Cytochrome P450 2D26 (Cyp2d26), Mus musculus

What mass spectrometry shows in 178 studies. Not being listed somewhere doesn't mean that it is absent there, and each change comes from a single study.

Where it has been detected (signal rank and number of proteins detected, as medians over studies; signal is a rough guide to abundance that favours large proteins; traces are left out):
liver	rank 220 of 4500 (97 studies, middle half 120 to 350)
hepatocytes	rank 280 of 3900 (5 studies, 180 to 700)
intestinal villus	rank 190 of 1000 (1 study)
primary hepatocytes	rank 480 of 4900 (2 studies, 420 to 540)
intestinal organoids	rank 880 of 4400 (2 studies, 840 to 920)
kidney	rank 1100 of 5100 (24 studies, middle half 730 to 2100)
small intestine epithelium	rank 1100 of 4200 (2 studies, 600 to 1600)
small intestine	rank 1200 of 5200 (3 studies, 220 to 1300)
ileum	rank 1400 of 6100 (1 study)
jejunum	rank 1200 of 4500 (4 studies, 170 to 1800)
glomerulus	rank 1200 of 4200 (3 studies, 810 to 3600)
intestine	rank 1400 of 6000 (4 studies, 540 to 4400)
liver-recruited macrophages	rank 1400 of 4600 (1 study)
kidney tubules	rank 1900 of 6100 (2 studies, 1700 to 2100)
subcutaneous adipose tissue	rank 2300 of 8700 (1 study)
brown adipose tissue	rank 2300 of 7000 (2 studies, 1700 to 2900)
visceral adipose tissue	rank 2800 of 8700 (1 study)
astrocytes	rank 3200 of 6800 (2 studies, 2900 to 3600)
retina	rank 3300 of 6700 (4 studies, 2000 to 4900)
kidney glomerulus	rank 3900 of 8800 (1 study)
intestinal epithelial cells	rank 3600 of 7300 (1 study)
cecum	rank 2800 of 4200 (1 study)
liver sinusoidal endothelial cells	rank 3700 of 6500 (1 study)
testis	rank 4600 of 8400 (1 study)
brain	rank 4200 of 6900 (3 studies, 2800 to 4300)
proximal colon	rank 3900 of 5900 (1 study)
colon	rank 4000 of 6100 (2 studies, 3200 to 4800)
sciatic nerve	rank 4300 of 6700 (2 studies, 4000 to 4700)
colon epithelial cells	rank 4500 of 6800 (1 study)
dorsal root ganglion	rank 5300 of 8800 (2 studies, 4300 to 6200)

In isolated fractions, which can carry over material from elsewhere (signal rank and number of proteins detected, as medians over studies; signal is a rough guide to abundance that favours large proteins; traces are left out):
liver, cytoplasm	rank 82 of 6600 (1 study)
liver, membranes	rank 88 of 3500 (1 study)
liver, extracellular vesicles	rank 56 of 1400 (1 study)
intestine, integral membranes	rank 69 of 1900 (1 study)
liver, nuclear extract	rank 220 of 6500 (1 study)
primary hepatocytes, insoluble fraction	rank 150 of 2200 (1 study)
intestinal organoids, mitochondria	rank 180 of 2700 (1 study)
kidney, extracted fraction	rank 170 of 2300 (1 study)
kidney, integral membranes	rank 300 of 1700 (1 study)
liver, extracellular matrix	rank 430 of 2800 (1 study)
liver, mitochondria	rank 340 of 1600 (7 studies, 140 to 560)
liver, post-nuclear supernatant	rank 540 of 3800 (1 study)
liver, nucleus	rank 600 of 2800 (1 study)
primary hepatocytes, culture medium	rank 690 of 2900 (1 study)
kidney, nuclear extract	rank 2000 of 7200 (1 study)

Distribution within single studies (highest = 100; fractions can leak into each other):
liver 100, kidney 28, brain 12
intestinal villus 100, intestinal smooth muscle 19, intestinal crypt (Paneth cell-enriched) 6
kidney 100
liver 100, brain 10, kidney 10
liver 100, small intestine 20, kidney 5

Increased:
T-cadherin siRNA vs control siRNA [C2C12 mouse myotubes]: 1.7-fold (n=4)
C. rodentium-attached vs non-attached cells, CRM12 infection at 6 dpi [EpCAM+ colonic epithelial cells sorted from distal colon of C57BL/6 mice]: 1.5-fold (n=3)
hymeglusin vs untreated control [mouse small intestinal organoids grown in culture]: 1.6-fold (n=3)
differentiated enterocyte-like state (Wnt inhibition with IWP-2) vs crypt-like state (Wnt stimulation with CHIR99021) [mini-gut organoids grown from mouse Lgr5+ intestinal stem cells in Matrigel]: 1100-fold (n=3)
differentiated (Wnt inhibition, IWP-2) vs crypt-like (Wnt stimulation, CHIR99021) [mini-gut organoids grown in Matrigel from mouse Lgr5+ intestinal stem cells]: 1100-fold (n=3)
4-OHT-induced Cdk8 deletion (Cdk8/19 knockout) vs ethanol vehicle [small intestinal organoids from VillinCreER T2 Cdk8 flox/flox Cdk19 knockout mice]: 1.6-fold (n=3)
30% caloric restriction vs ad libitum feeding, both with vehicle [kidney of adult male C57Bl6 mice]: 2.1-fold (n=5)
4 weeks vs 1 week of age [kidney of C57BL/6J mice]: 3.6-fold (n=10)
high-fat diet vs standard diet, in wild-type mice [kidney of adult mice]: 3.5-fold (n=4)
methionine-deprived diet vs control diet, both after ischemia-reperfusion injury [kidney of male mice]: 1.7-fold (n=3)
HCC recurrence vs no recurrence [distant normal liver tissue of mice with hepatocellular carcinoma]: 1.7-fold (n=7)
24 h 2D culture of primary hepatocytes vs whole liver [primary hepatocytes isolated from liver of adult male C57BL/6NTac mice and 2D-cultured vs liver of adult male C57BL/6NTac mice]: 2.4-fold (n=8)
cold (5 °C) vs thermoneutral (30 °C), 3 weeks [subcutaneous white adipose tissue of male C57BL/6J mice]: 2.1-fold (n=5)

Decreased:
DSS colitis day 10 vs healthy [decellularized extracellular matrix of colon from mice]: 2.7-fold (n=5)
DSS colitis day 80 vs healthy [decellularized extracellular matrix of colon from mice]: 2.6-fold (n=5)
Keap1 knockdown vs wild type [mitochondria-enriched fractions from early-passage intestinal organoids of C57BL/6 mice]: 2.4-fold (n=3)
liver-specific Uox knockout vs control [kidney of mice with hepatocyte-specific Uox deletion and control mice]: 2.4-fold (n=6)
Apc/Smad4 intestinal cancer cachexia vs wild-type littermates, females [liver of C57BL/6N-background mice]: 1.3-fold (n=2)
MYC-driven hepatocellular carcinoma (MYC on) vs normal liver (MYC off) [liver of LAP-tTA/tetO-MYC mice]: 2.7-fold (n=9)
4 weeks vs 1 week of age [liver of C57BL/6J mice]: 1.6-fold (n=10)
hepatocyte Tsc1 knockout with RagA GTP vs wild type [livers of adult female mice after 24 h fasting]: 1.4-fold (n=4)
liver-specific Lonp1 knockout vs wild type [liver of mice]: 2-fold (n=3)
long-acting glucagon analogue vs vehicle, chow diet [liver of mice]: 1.5-fold (n=4)
bleomycin (21 days) vs PBS, in wild type [lung of adult C57BL/6J mice]: 1.4-fold (n=3)
spared nerve injury vs sham surgery, 14 days after [sciatic nerve of 4-week-old female mice]: 1.5-fold (n=5)

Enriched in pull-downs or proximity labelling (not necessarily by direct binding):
BMAL1 pull-down vs IgG control, with benzonase [benzonase-treated chromatin immunoprecipitates from formaldehyde-crosslinked liver of C57BL/6N mice]: 2.5-fold (n=4)

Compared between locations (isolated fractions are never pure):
crypt region (Paneth cell-enriched) vs villi [laser-capture microdissected regions of mouse small intestine]: 16-fold lower (n=3)
villi vs crypts, both pair-fed [Mus musculus]: 5.1-fold higher (n=7)
kidney vs brain [Mus musculus]: 2.2-fold higher (n=2)
kidney vs liver, ZT4 [Mus musculus nuclear extract]: 15-fold lower (n=3)
kidney vs liver, ZT7 [Mus musculus nuclear extract]: 25-fold lower (n=3)
Lgr5-high cells vs Lgr5-low cells [Mus musculus]: 5.8-fold lower (n=12)
liver vs brain [Mus musculus]: 8.1-fold higher (n=2)
liver vs brain [Mus musculus]: 9.9-fold higher (n=2)
lung vs kidney [Mus musculus]: quantified only in kidney (n=3)
lung vs liver [Mus musculus membranes]: 120-fold lower (n=3)
lung vs liver, ZT7 [Mus musculus nuclear extract]: 14-fold lower (n=3)
lung vs liver, ZT10 [Mus musculus nuclear extract]: 26-fold lower (n=3)
epithelial cell-enriched fraction vs whole jejunum tissue [Mus musculus]: 2.5-fold higher (n=9)